Leishmania donovani LDBPK_020710, Peptidyl-dipeptidase, putative [E9B7L8]

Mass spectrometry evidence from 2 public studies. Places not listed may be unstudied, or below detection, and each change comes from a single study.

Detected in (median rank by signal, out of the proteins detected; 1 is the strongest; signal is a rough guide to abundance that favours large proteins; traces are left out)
* axenic amastigotes: rank 46 of 2500 (1 study)
* cultured cells: rank 290 of 5800 (2 studies, 180 to 400)

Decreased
* Leishmania donovani ornithine decarboxylase deletion (del-odc) promastigotes | 24 h putrescine starvation vs putrescine-supplemented 0 h | 1.9-fold (n=3)
* Leishmania donovani ornithine decarboxylase deletion (del-odc) promastigotes | 48 h putrescine starvation vs putrescine-supplemented 0 h | 2.6-fold (n=3)
* Leishmania donovani spermidine synthase deletion (del-spdsyn) promastigotes | 24 h spermidine starvation vs spermidine-supplemented 0 h | 1.7-fold (n=3)
* Leishmania donovani spermidine synthase deletion (del-spdsyn) promastigotes | 48 h spermidine starvation vs spermidine-supplemented 0 h | 1.7-fold (n=3)